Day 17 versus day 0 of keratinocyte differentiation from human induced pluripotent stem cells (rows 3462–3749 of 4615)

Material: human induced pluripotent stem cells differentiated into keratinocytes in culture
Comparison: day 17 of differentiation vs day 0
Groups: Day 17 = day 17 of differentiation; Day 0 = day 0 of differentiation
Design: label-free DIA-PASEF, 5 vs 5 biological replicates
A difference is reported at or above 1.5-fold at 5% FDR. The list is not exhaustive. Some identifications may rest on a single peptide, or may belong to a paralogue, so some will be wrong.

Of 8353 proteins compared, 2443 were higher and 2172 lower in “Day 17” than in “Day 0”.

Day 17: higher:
EXOC8 (Exocyst complex component 8)	1.9-fold, 5/5 agree, q=3e-05
MYD88 (Myeloid differentiation primary response protein MyD88)	1.9-fold, 5/5 agree, q=0.0002
DIP2C (Disco-interacting protein 2 homolog C)	1.9-fold, 5/5 agree, q=0.002
CYSTM1 (Cysteine-rich and transmembrane domain-containing protein 1)	1.9-fold, 4/4 agree, q=0.01
GALT (Galactose-1-phosphate uridylyltransferase)	1.9-fold, 5/5 agree, q=0.0002
ACTN1 (Alpha-actinin-1)	1.9-fold, 5/5 agree, q=2e-06
ARHGAP18 (Rho GTPase-activating protein 18)	1.9-fold, 4/4 agree, q=0.001
GPX8 (Probable glutathione peroxidase 8)	1.9-fold, 5/5 agree, q=8e-05
CLDN3 (Claudin-3)	1.9-fold, 5/5 agree, q=0.002
HOOK1 (Protein Hook homolog 1)	1.9-fold, 5/5 agree, q=2e-05
BMI1 (Polycomb complex protein BMI-1)	1.9-fold, 5/5 agree, q=0.0005
VLDLR (Very low-density lipoprotein receptor)	1.9-fold, 5/5 agree, q=0.002
TWF2 (Twinfilin-2)	1.9-fold, 5/5 agree, q=5e-06
PDCD10 (Programmed cell death protein 10)	1.9-fold, 5/5 agree, q=0.0006
PGAP6 (Post-GPI attachment to proteins factor 6)	1.9-fold, 5/5 agree, q=0.001
DMD (Dystrophin)	1.9-fold, 5/5 agree, q=9e-05
TMTC3 (Protein O-mannosyl-transferase TMTC3)	1.8-fold, 5/5 agree, q=3e-05
CELSR1 (Cadherin EGF LAG seven-pass G-type receptor 1)	1.8-fold, 5/5 agree, q=0.001
TMPPE (Transmembrane protein with metallophosphoesterase domain)	1.8-fold, 5/5 agree, q=0.0004
DDOST (Dolichyl-diphosphooligosaccharide--protein glycosyltransferase 48 kDa subunit)	1.8-fold, 5/5 agree, q=3e-05
ZDHHC3 (Palmitoyltransferase ZDHHC3)	1.8-fold, 5/5 agree, q=0.002
OSBPL2 (Oxysterol-binding protein-related protein 2)	1.8-fold, 5/5 agree, q=6e-05
TEAD3 (Transcriptional enhancer factor TEF-5)	1.8-fold, 5/5 agree, q=0.0002
AMPD2 (AMP deaminase 2)	1.8-fold, 5/5 agree, q=1e-05
MID1 (E3 ubiquitin-protein ligase Midline-1)	1.8-fold, 5/5 agree, q=8e-05
SPTAN1 (Spectrin alpha chain, non-erythrocytic 1)	1.8-fold, 5/5 agree, q=1e-05
NMT2 (Glycylpeptide N-tetradecanoyltransferase 2)	1.8-fold, 5/5 agree, q=4e-05
PPP1R13B (Apoptosis-stimulating of p53 protein 1)	1.8-fold, 5/5 agree, q=0.002
SCYL1 (N-terminal kinase-like protein)	1.8-fold, 5/5 agree, q=2e-05
GNAI1 (Guanine nucleotide-binding protein G(i) subunit alpha-1)	1.8-fold, 5/5 agree, q=2e-05
DENND4C (DENN domain-containing protein 4C)	1.8-fold, 5/5 agree, q=8e-05
PFN2 (Profilin-2)	1.8-fold, 5/5 agree, q=1e-05
TPM1 (Tropomyosin alpha-1 chain)	1.8-fold, 5/5 agree, q=0.0004
SLC39A7 (Zinc transporter SLC39A7)	1.8-fold, 4/4 agree, q=0.03
RAB7A (Ras-related protein Rab-7a)	1.8-fold, 5/5 agree, q=5e-06
SERPINB6 (Serpin B6)	1.8-fold, 5/5 agree, q=0.0001
TRIOBP (TRIO and F-actin-binding protein)	1.8-fold, 5/5 agree, q=1e-05
CDK5 (Cyclin-dependent kinase 5)	1.8-fold, 5/5 agree, q=2e-05
COMMD10 (COMM domain-containing protein 10)	1.8-fold, 5/5 agree, q=0.0006
PRRC1 (Protein PRRC1)	1.8-fold, 5/5 agree, q=5e-05
RHOA (Transforming protein RhoA)	1.8-fold, 5/5 agree, q=3e-05
SDCCAG8 (Serologically defined colon cancer antigen 8)	1.8-fold, 3/3 agree, q=0.004
DICER1 (Endoribonuclease Dicer)	1.8-fold, 5/5 agree, q=2e-05
EPSTI1 (Epithelial-stromal interaction protein 1)	1.8-fold, 2/2 agree, q=0.01
DST (Dystonin)	1.8-fold, 5/5 agree, q=2e-05
CRAT (Carnitine O-acetyltransferase)	1.8-fold, 5/5 agree, q=0.0005
ERBB3 (Receptor tyrosine-protein kinase erbB-3)	1.8-fold, 4/4 agree, q=0.008
ARL1 (ADP-ribosylation factor-like protein 1)	1.8-fold, 5/5 agree, q=0.0003
TMEM87A (Transmembrane protein 87A)	1.8-fold, 5/5 agree, q=9e-06
CAPZB (F-actin-capping protein subunit beta)	1.8-fold, 5/5 agree, q=5e-06
DSC2 (Desmocollin-2)	1.8-fold, 5/5 agree, q=0.0004
SCAMP3 (Secretory carrier-associated membrane protein 3)	1.8-fold, 5/5 agree, q=1e-05
NUCB2 (Nucleobindin-2)	1.8-fold, 5/5 agree, q=4e-06
ZDHHC18 (Palmitoyltransferase ZDHHC18)	1.8-fold, 5/5 agree, q=0.0006
ABHD10 (Palmitoyl-protein thioesterase ABHD10, mitochondrial)	1.8-fold, 5/5 agree, q=1e-05
ARFGEF2 (Brefeldin A-inhibited guanine nucleotide-exchange protein 2)	1.8-fold, 5/5 agree, q=2e-05
MINDY2 (Ubiquitin carboxyl-terminal hydrolase MINDY-2)	1.8-fold, 5/5 agree, q=0.004
VAMP2 (Vesicle-associated membrane protein 2)	1.8-fold, 3/3 agree, q=0.05
UFL1 (E3 UFM1-protein ligase 1)	1.8-fold, 5/5 agree, q=1e-05
CCDC102A (Coiled-coil domain-containing protein 102A)	1.8-fold, 3/3 agree, q=0.008
ATG7 (Ubiquitin-like modifier-activating enzyme ATG7)	1.8-fold, 5/5 agree, q=1e-05
PICALM (Phosphatidylinositol-binding clathrin assembly protein)	1.8-fold, 5/5 agree, q=2e-05
REEP3 (Receptor expression-enhancing protein 3)	1.8-fold, 3/3 agree, q=0.02
ENPP4 (Bis(5'-adenosyl)-triphosphatase ENPP4)	1.8-fold, 5/5 agree, q=0.0004
PRNP (Major prion protein)	1.8-fold, 3/3 agree, q=0.003
TCEAL1 (Transcription elongation factor A protein-like 1)	1.8-fold, 2/2 agree, q=0.04
ADAM15 (Disintegrin and metalloproteinase domain-containing protein 15)	1.8-fold, 5/5 agree, q=0.0006
TMEM245 (Transmembrane protein 245)	1.8-fold, 5/5 agree, q=6e-05
LAD1 (Ladinin-1)	1.8-fold, 5/5 agree, q=0.0006
AKT3 (RAC-gamma serine/threonine-protein kinase)	1.8-fold, 4/4 agree, q=0.02
LRPAP1 (Alpha-2-macroglobulin receptor-associated protein)	1.8-fold, 5/5 agree, q=3e-05
RNF149 (E3 ubiquitin-protein ligase RNF149)	1.8-fold, 4/4 agree, q=0.01
MANF (Mesencephalic astrocyte-derived neurotrophic factor)	1.8-fold, 5/5 agree, q=9e-06
NHLRC2 (NHL repeat-containing protein 2)	1.8-fold, 5/5 agree, q=6e-05
ABI1 (Abl interactor 1)	1.8-fold, 5/5 agree, q=7e-05
ABCB10 (ATP-binding cassette sub-family B member 10, mitochondrial)	1.8-fold, 5/5 agree, q=0.004
ARSB (Arylsulfatase B)	1.8-fold, 5/5 agree, q=0.0004
PPT2 (Lysosomal thioesterase PPT2)	1.8-fold, 5/5 agree, q=0.0002
CBX4 (E3 SUMO-protein ligase CBX4)	1.8-fold, 3/3 agree, q=0.02
GDI1 (Rab GDP dissociation inhibitor alpha)	1.8-fold, 5/5 agree, q=0.0001
TOM1 (Target of Myb1 membrane trafficking protein)	1.8-fold, 5/5 agree, q=1e-05
RUFY3 (Protein RUFY3)	1.8-fold, 5/5 agree, q=3e-05
RGL3 (Ral guanine nucleotide dissociation stimulator-like 3)	1.8-fold, 5/5 agree, q=0.0001
GGT7 (Glutathione hydrolase 7)	1.8-fold, 5/5 agree, q=0.0001
VPS26C (Vacuolar protein sorting-associated protein 26C)	1.8-fold, 5/5 agree, q=9e-05
SLC25A1 (Tricarboxylate transport protein, mitochondrial)	1.8-fold, 5/5 agree, q=3e-05
VTI1A (Vesicle transport through interaction with t-SNAREs homolog 1A)	1.8-fold, 5/5 agree, q=0.0005
DCAF8 (DDB1- and CUL4-associated factor 8)	1.8-fold, 5/5 agree, q=4e-05
GNAQ (Guanine nucleotide-binding protein G(q) subunit alpha)	1.8-fold, 5/5 agree, q=0.0001
RGL2 (Ral guanine nucleotide dissociation stimulator-like 2)	1.8-fold, 5/5 agree, q=0.0007
MFSD8 (Major facilitator superfamily domain-containing protein 8)	1.8-fold, 3/3 agree, q=0.01
PARS2 (Probable proline--tRNA ligase, mitochondrial)	1.8-fold, 5/5 agree, q=4e-05
SHOC2 (Leucine-rich repeat protein SHOC-2)	1.8-fold, 5/5 agree, q=4e-05
USE1 (Vesicle transport protein USE1)	1.8-fold, 5/5 agree, q=9e-05
CASK (Peripheral plasma membrane protein CASK)	1.8-fold, 5/5 agree, q=2e-05
SYNJ1 (Synaptojanin-1)	1.8-fold, 4/4 agree, q=0.01
ZNF888 (Zinc finger protein 888)	1.8-fold, 4/4 agree, q=0.04
CCNE1 (G1/S-specific cyclin-E1)	1.8-fold, 5/5 agree, q=0.002
DHRS7B (Dehydrogenase/reductase SDR family member 7B)	1.8-fold, 5/5 agree, q=1e-05
CUX1 (Homeobox protein cut-like 1)	1.8-fold, 5/5 agree, q=9e-05
AP1G1 (AP-1 complex subunit gamma-1)	1.8-fold, 5/5 agree, q=2e-05
FAM110A (Protein FAM110A)	1.8-fold, 5/5 agree, q=0.001
FUT11 (GDP-fucose protein O-fucosyltransferase 4)	1.8-fold, 5/5 agree, q=0.0003
UTRN (Utrophin)	1.8-fold, 5/5 agree, q=4e-05
UBE3B (Ubiquitin-protein ligase E3B)	1.8-fold, 3/3 agree, q=0.01
BIN3 (Bridging integrator 3)	1.8-fold, 5/5 agree, q=0.0003
RAB43 (Ras-related protein Rab-43)	1.8-fold, 5/5 agree, q=6e-05
SRPX (Sushi repeat-containing protein SRPX)	1.8-fold, 5/5 agree, q=0.0004
ARHGAP27 (Rho GTPase-activating protein 27)	1.8-fold, 5/5 agree, q=0.0007
LRP2 (Low-density lipoprotein receptor-related protein 2)	1.8-fold, 5/5 agree, q=0.0002
LZIC (Protein LZIC)	1.8-fold, 5/5 agree, q=0.0005
PPP1R3B (Protein phosphatase 1 regulatory subunit 3B)	1.8-fold, 4/4 agree, q=0.01
SEC24B (Protein transport protein Sec24B)	1.8-fold, 5/5 agree, q=3e-05
KGD4 (Alpha-ketoglutarate dehydrogenase component 4)	1.8-fold, 5/5 agree, q=1e-05
LIPA (Lysosomal acid lipase/cholesteryl ester hydrolase)	1.8-fold, 5/5 agree, q=0.0002
KLHDC8B (Kelch domain-containing protein 8B)	1.8-fold, 5/5 agree, q=0.001
MYO9B (Unconventional myosin-IXb)	1.8-fold, 5/5 agree, q=1e-05
DCAF7 (DDB1- and CUL4-associated factor 7)	1.8-fold, 5/5 agree, q=8e-06
AGFG2 (Arf-GAP domain and FG repeat-containing protein 2)	1.8-fold, 5/5 agree, q=0.001
AMFR (E3 ubiquitin-protein ligase AMFR)	1.8-fold, 5/5 agree, q=9e-05
EXOC3 (Exocyst complex component 3)	1.8-fold, 5/5 agree, q=4e-05
SERINC3 (Serine incorporator 3)	1.8-fold, 5/5 agree, q=0.0005
IQSEC2 (IQ motif and SEC7 domain-containing protein 2)	1.8-fold, 4/4 agree, q=0.009
DNMBP (Dynamin-binding protein)	1.8-fold, 5/5 agree, q=0.0002
SLMAP (Sarcolemmal membrane-associated protein)	1.8-fold, 5/5 agree, q=1e-05
SMARCC2 (SWI/SNF complex subunit SMARCC2)	1.8-fold, 5/5 agree, q=0.0001
GSTT2/GSTT2B (Glutathione S-transferase theta-2)	1.8-fold, 5/5 agree, q=9e-05
ALG2 (Alpha-1,3/1,6-mannosyltransferase ALG2)	1.8-fold, 5/5 agree, q=1e-05
KRAS (GTPase KRas)	1.8-fold, 5/5 agree, q=2e-05
SRGAP3 (SLIT-ROBO Rho GTPase-activating protein 3)	1.8-fold, 5/5 agree, q=0.004
EFS (Embryonal Fyn-associated substrate)	1.8-fold, 3/3 agree, q=0.01
MTPN (Myotrophin)	1.8-fold, 3/3 agree, q=0.01
TRIQK (Triple QxxK/R motif-containing protein)	1.8-fold, 4/4 agree, q=0.003
NUDT2 (Bis(5'-nucleosyl)-tetraphosphatase [asymmetrical])	1.8-fold, 5/5 agree, q=5e-05
SLC25A11 (Mitochondrial 2-oxoglutarate/malate carrier protein)	1.8-fold, 5/5 agree, q=2e-05
COMTD1 (Catechol O-methyltransferase domain-containing protein 1)	1.8-fold, 5/5 agree, q=0.0003
PLSCR1 (Phospholipid scramblase 1)	1.8-fold, 5/5 agree, q=6e-05
NDST1 (Bifunctional heparan sulfate N-deacetylase/N-sulfotransferase 1)	1.8-fold, 5/5 agree, q=0.0006
CES1P1 (Putative inactive carboxylesterase 4)	1.8-fold, 4/4 agree, q=0.002
GCC1 (GRIP and coiled-coil domain-containing protein 1)	1.8-fold, 5/5 agree, q=0.0002
MARVELD3 (MARVEL domain-containing protein 3)	1.8-fold, 5/5 agree, q=0.0001
RASAL2 (Ras GTPase-activating protein nGAP)	1.8-fold, 5/5 agree, q=0.0001
MGAT2 (Alpha-1,6-mannosyl-glycoprotein 2-beta-N-acetylglucosaminyltransferase)	1.8-fold, 5/5 agree, q=0.0002
ITGB5 (Integrin beta-5)	1.8-fold, 5/5 agree, q=1e-05

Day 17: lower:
ERICH1 (Glutamate-rich protein 1)	1.7-fold, 3/3 agree, q=0.03
RPL12 (Large ribosomal subunit protein uL11)	1.7-fold, 5/5 agree, q=3e-05
SAV1 (Protein salvador homolog 1)	1.7-fold, 5/5 agree, q=0.003
BBS4 (BBSome complex member BBS4)	1.7-fold, 5/5 agree, q=0.009
RPLP1 (Large ribosomal subunit protein P1)	1.7-fold, 5/5 agree, q=0.02
SNIP1 (Smad nuclear-interacting protein 1)	1.7-fold, 5/5 agree, q=0.0001
YRDC (Threonylcarbamoyl-AMP synthase)	1.7-fold, 5/5 agree, q=0.0001
CTU2 (Cytoplasmic tRNA 2-thiolation protein 2)	1.7-fold, 5/5 agree, q=0.004
RPS16 (Small ribosomal subunit protein uS9)	1.7-fold, 5/5 agree, q=2e-05
NUP35 (Nucleoporin NUP35)	1.7-fold, 5/5 agree, q=2e-05
MSH3 (DNA mismatch repair protein Msh3)	1.7-fold, 5/5 agree, q=4e-05
DDX11 (ATP-dependent DNA helicase DDX11)	1.7-fold, 5/5 agree, q=0.0004
LRWD1 (Leucine-rich repeat and WD repeat-containing protein 1)	1.7-fold, 5/5 agree, q=2e-05
SERPINB9 (Serpin B9)	1.7-fold, 5/5 agree, q=0.002
RPL30 (Large ribosomal subunit protein eL30)	1.7-fold, 5/5 agree, q=0.0007
ATXN2L (Ataxin-2-like protein)	1.7-fold, 5/5 agree, q=2e-05
SNRPB (Small nuclear ribonucleoprotein-associated proteins B and B')	1.7-fold, 5/5 agree, q=3e-05
C19orf53 (Leydig cell tumor 10 kDa protein homolog)	1.7-fold, 4/5 agree, q=0.01
PDE5A (cGMP-specific 3',5'-cyclic phosphodiesterase)	1.7-fold, 5/5 agree, q=8e-05
HSPA4 (Heat shock 70 kDa protein 4)	1.7-fold, 5/5 agree, q=1e-05
RPL35 (Large ribosomal subunit protein uL29)	1.7-fold, 5/5 agree, q=3e-05
CEP170 (Centrosomal protein of 170 kDa)	1.7-fold, 5/5 agree, q=2e-05
USP9Y (Ubiquitin carboxyl-terminal hydrolase 9Y)	1.7-fold, 5/5 agree, q=0.0002
ALG13 (UDP-N-acetylglucosamine transferase subunit ALG13)	1.7-fold, 3/3 agree, q=0.02
MRPL42 (Large ribosomal subunit protein mL42)	1.7-fold, 5/5 agree, q=0.003
ZNF260 (Zinc finger protein 260)	1.7-fold, 5/5 agree, q=0.001
DNAJA1 (DnaJ homolog subfamily A member 1)	1.7-fold, 5/5 agree, q=3e-05
ALDH1B1 (Aldehyde dehydrogenase X, mitochondrial)	1.7-fold, 5/5 agree, q=8e-05
RPS17 (Small ribosomal subunit protein eS17)	1.7-fold, 5/5 agree, q=7e-06
POLR1C (DNA-directed RNA polymerases I and III subunit RPAC1)	1.7-fold, 5/5 agree, q=3e-05
UGT2B10 (UDP-glucuronosyltransferase 2B10)	1.7-fold, 2/2 agree, q=0.01
RBM27 (RNA-binding protein 27)	1.7-fold, 5/5 agree, q=4e-05
DCP2 (m7GpppN-mRNA hydrolase)	1.7-fold, 5/5 agree, q=0.01
SMG6 (Telomerase-binding protein EST1A)	1.7-fold, 5/5 agree, q=0.0001
ADSS1 (Adenylosuccinate synthetase isozyme 1)	1.7-fold, 5/5 agree, q=0.0005
SEMA4D (Semaphorin-4D)	1.7-fold, 5/5 agree, q=0.002
PABPC1 (Polyadenylate-binding protein 1)	1.7-fold, 5/5 agree, q=6e-05
RPS4X (Small ribosomal subunit protein eS4, X isoform)	1.7-fold, 5/5 agree, q=8e-06
ACTL6B (Actin-like protein 6B)	1.7-fold, 4/4 agree, q=0.02
BCOR (BCL-6 corepressor)	1.7-fold, 5/5 agree, q=0.002
TSEN2 (tRNA-splicing endonuclease subunit Sen2)	1.7-fold, 5/5 agree, q=0.002
MRNIP (MRN complex-interacting protein)	1.7-fold, 5/5 agree, q=0.002
LAMA1 (Laminin subunit alpha-1)	1.7-fold, 5/5 agree, q=0.0003
DDX42 (ATP-dependent RNA helicase DDX42)	1.7-fold, 5/5 agree, q=1e-05
GGA2 (ADP-ribosylation factor-binding protein GGA2)	1.7-fold, 5/5 agree, q=0.0001
ERCC2 (General transcription and DNA repair factor IIH helicase subunit XPD)	1.7-fold, 5/5 agree, q=5e-05
RNF169 (E3 ubiquitin-protein ligase RNF169)	1.7-fold, 4/4 agree, q=0.002
MED26 (Mediator of RNA polymerase II transcription subunit 26)	1.7-fold, 4/4 agree, q=0.02
TEX10 (Testis-expressed protein 10)	1.7-fold, 5/5 agree, q=3e-05
RPS23 (Small ribosomal subunit protein uS12)	1.7-fold, 5/5 agree, q=0.0008
AFG2B (ATPase family gene 2 protein homolog B)	1.7-fold, 5/5 agree, q=8e-05
SPTY2D1 (Protein SPT2 homolog)	1.7-fold, 4/4 agree, q=0.01
SETD1A (Histone-lysine N-methyltransferase SETD1A)	1.7-fold, 5/5 agree, q=0.0002
MFAP1 (Microfibrillar-associated protein 1)	1.7-fold, 5/5 agree, q=1e-05
RBBP8 (DNA endonuclease RBBP8)	1.7-fold, 4/5 agree, q=0.05
PRKD3 (Serine/threonine-protein kinase D3)	1.7-fold, 5/5 agree, q=0.0006
RAD1 (Cell cycle checkpoint protein RAD1)	1.7-fold, 5/5 agree, q=0.001
IWS1 (Protein IWS1 homolog)	1.7-fold, 5/5 agree, q=5e-05
TMX1 (Thioredoxin-related transmembrane protein 1)	1.7-fold, 5/5 agree, q=0.0004
NLRP7 (NACHT, LRR and PYD domains-containing protein 7)	1.7-fold, 5/5 agree, q=0.004
VARS1 (Valine--tRNA ligase)	1.7-fold, 5/5 agree, q=8e-06
EXOSC2 (Exosome complex component RRP4)	1.7-fold, 5/5 agree, q=0.0001
LRIF1 (Ligand-dependent nuclear receptor-interacting factor 1)	1.7-fold, 5/5 agree, q=1e-05
MAP3K5 (Mitogen-activated protein kinase kinase kinase 5)	1.7-fold, 5/5 agree, q=0.0001
LPIN2 (Phosphatidate phosphatase LPIN2)	1.7-fold, 5/5 agree, q=0.002
ELP6 (Elongator complex protein 6)	1.7-fold, 5/5 agree, q=0.0003
CPSF1 (Cleavage and polyadenylation specificity factor subunit 1)	1.7-fold, 5/5 agree, q=5e-05
SV2A (Synaptic vesicle glycoprotein 2A)	1.7-fold, 5/5 agree, q=0.001
ETNK1 (Ethanolamine kinase 1)	1.7-fold, 5/5 agree, q=0.0002
ZBTB8OS (Protein archease)	1.7-fold, 5/5 agree, q=0.01
SFSWAP (Splicing factor, suppressor of white-apricot homolog)	1.7-fold, 5/5 agree, q=0.0002
MKLN1 (Muskelin)	1.7-fold, 5/5 agree, q=0.0002
RBM17 (Splicing factor 45)	1.7-fold, 5/5 agree, q=2e-05
CUL4A (Cullin-4A)	1.7-fold, 5/5 agree, q=2e-05
RPL29 (Large ribosomal subunit protein eL29)	1.7-fold, 5/5 agree, q=6e-05
WAPL (Wings apart-like protein homolog)	1.7-fold, 5/5 agree, q=5e-05
DENND11 (DENN domain-containing protein 11)	1.7-fold, 5/5 agree, q=0.001
RGS18 (Regulator of G-protein signaling 18)	1.7-fold, 5/5 agree, q=9e-05
AK4 (Adenylate kinase 4, mitochondrial)	1.7-fold, 5/5 agree, q=0.002
RPS21 (Small ribosomal subunit protein eS21)	1.7-fold, 5/5 agree, q=8e-05
PRKDC (DNA-dependent protein kinase catalytic subunit)	1.7-fold, 5/5 agree, q=4e-05
ZC3H14 (Zinc finger CCCH domain-containing protein 14)	1.7-fold, 5/5 agree, q=2e-05
MAT2A (S-adenosylmethionine synthase isoform type-2)	1.7-fold, 5/5 agree, q=6e-05
ELMO2 (Engulfment and cell motility protein 2)	1.7-fold, 5/5 agree, q=6e-05
U2SURP (U2 snRNP-associated SURP motif-containing protein)	1.7-fold, 5/5 agree, q=1e-05
SF1 (Splicing factor 1)	1.7-fold, 5/5 agree, q=2e-05
RNF126 (E3 ubiquitin-protein ligase RNF126)	1.7-fold, 4/5 agree, q=0.01
RSAD1 (Radical S-adenosyl methionine domain-containing protein 1, mitochondrial)	1.7-fold, 4/4 agree, q=0.02
PUS3 (tRNA pseudouridine(38/39) synthase)	1.7-fold, 5/5 agree, q=0.003
SUMO1 (Small ubiquitin-related modifier 1)	1.7-fold, 5/5 agree, q=0.0004
DCAF1 (DDB1- and CUL4-associated factor 1)	1.7-fold, 5/5 agree, q=5e-05
AGO2 (Protein argonaute-2)	1.7-fold, 5/5 agree, q=2e-05
FABP5 (Fatty acid-binding protein 5)	1.7-fold, 5/5 agree, q=0.0004
UIMC1 (BRCA1-A complex subunit RAP80)	1.7-fold, 5/5 agree, q=0.001
POLR1D (DNA-directed RNA polymerases I and III subunit RPAC2)	1.7-fold, 5/5 agree, q=0.0007
PTOV1 (Prostate tumor-overexpressed gene 1 protein)	1.7-fold, 5/5 agree, q=0.006
ZNF189 (Zinc finger protein 189)	1.7-fold, 5/5 agree, q=0.0002
CCDC134 (Coiled-coil domain-containing protein 134)	1.7-fold, 5/5 agree, q=0.0007
TNPO3 (Transportin-3)	1.7-fold, 5/5 agree, q=3e-05
SRPK1 (SRSF protein kinase 1)	1.7-fold, 5/5 agree, q=0.0002
CEP192 (Centrosomal protein of 192 kDa)	1.7-fold, 5/5 agree, q=0.0002
MORC2 (ATPase MORC2)	1.7-fold, 5/5 agree, q=0.002
SREK1IP1 (Protein SREK1IP1)	1.7-fold, 5/5 agree, q=0.005
LAS1L (Ribosomal biogenesis protein LAS1L)	1.7-fold, 5/5 agree, q=2e-05
DHX15 (ATP-dependent RNA helicase DHX15)	1.7-fold, 5/5 agree, q=2e-05
RUVBL2 (RuvB-like 2)	1.7-fold, 5/5 agree, q=1e-05
PPIL4 (Peptidyl-prolyl cis-trans isomerase-like 4)	1.7-fold, 5/5 agree, q=5e-05
RBMX2 (RNA-binding motif protein, X-linked 2)	1.7-fold, 5/5 agree, q=0.003
HSPA8 (Heat shock cognate 71 kDa protein)	1.7-fold, 5/5 agree, q=1e-05
DHPS (Deoxyhypusine synthase)	1.7-fold, 5/5 agree, q=0.0009
RPS3A (Small ribosomal subunit protein eS1)	1.7-fold, 5/5 agree, q=3e-05
TBC1D22B (TBC1 domain family member 22B)	1.7-fold, 5/5 agree, q=0.0004
FKBP4 (Peptidyl-prolyl cis-trans isomerase FKBP4)	1.7-fold, 5/5 agree, q=2e-05
ZNF460 (Zinc finger protein 460)	1.7-fold, 5/5 agree, q=0.001
RPL18 (Large ribosomal subunit protein eL18)	1.7-fold, 5/5 agree, q=0.0001
DMWD (Dystrophia myotonica WD repeat-containing protein)	1.7-fold, 5/5 agree, q=0.01
DDA1 (DET1- and DDB1-associated protein 1)	1.7-fold, 5/5 agree, q=0.001
HCFC1 (Host cell factor 1)	1.7-fold, 5/5 agree, q=3e-05
RBM12 (RNA-binding protein 12)	1.7-fold, 5/5 agree, q=1e-05
UBR7 (Putative E3 ubiquitin-protein ligase UBR7)	1.7-fold, 5/5 agree, q=0.0001
RAB3A (Ras-related protein Rab-3A)	1.7-fold, 5/5 agree, q=0.0007
RPS2 (Small ribosomal subunit protein uS5)	1.7-fold, 5/5 agree, q=7e-05
NUP153 (Nuclear pore complex protein Nup153)	1.7-fold, 5/5 agree, q=3e-05
RCCD1 (RCC1 domain-containing protein 1)	1.7-fold, 5/5 agree, q=0.002
BRD9 (Bromodomain-containing protein 9)	1.6-fold, 5/5 agree, q=0.005
RPL8 (Large ribosomal subunit protein uL2)	1.6-fold, 5/5 agree, q=0.001
MRPS6 (Small ribosomal subunit protein bS6m)	1.6-fold, 5/5 agree, q=0.002
VANGL2 (Vang-like protein 2)	1.6-fold, 5/5 agree, q=0.005
RPS12 (Small ribosomal subunit protein eS12)	1.6-fold, 5/5 agree, q=0.0003
ZNHIT2 (Zinc finger HIT domain-containing protein 2)	1.6-fold, 5/5 agree, q=0.001
RCE1 (CAAX prenyl protease 2)	1.6-fold, 4/5 agree, q=0.006
POLR3E (DNA-directed RNA polymerase III subunit RPC5)	1.6-fold, 5/5 agree, q=0.0006
FBXL19 (F-box/LRR-repeat protein 19)	1.6-fold, 5/5 agree, q=0.0006
RPL17 (Large ribosomal subunit protein uL22)	1.6-fold, 5/5 agree, q=0.0006
SREBF2 (Sterol regulatory element-binding protein 2)	1.6-fold, 5/5 agree, q=0.001
TRUB2 (Pseudouridylate synthase TRUB2, mitochondrial)	1.6-fold, 5/5 agree, q=0.001
TOP1 (DNA topoisomerase 1)	1.6-fold, 5/5 agree, q=1e-05
RPAIN (RPA-interacting protein)	1.6-fold, 4/5 agree, q=0.03
TPGS1 (Tubulin polyglutamylase complex subunit 1)	1.6-fold, 5/5 agree, q=0.0009
CELF1 (CUGBP Elav-like family member 1)	1.6-fold, 5/5 agree, q=0.0001
TXNDC9 (Thioredoxin domain-containing protein 9)	1.6-fold, 5/5 agree, q=0.003
SIN3A (Paired amphipathic helix protein Sin3a)	1.6-fold, 5/5 agree, q=2e-05
SCNM1 (Sodium channel modifier 1)	1.6-fold, 4/4 agree, q=0.02
FAM83G (Protein FAM83G)	1.6-fold, 5/5 agree, q=0.003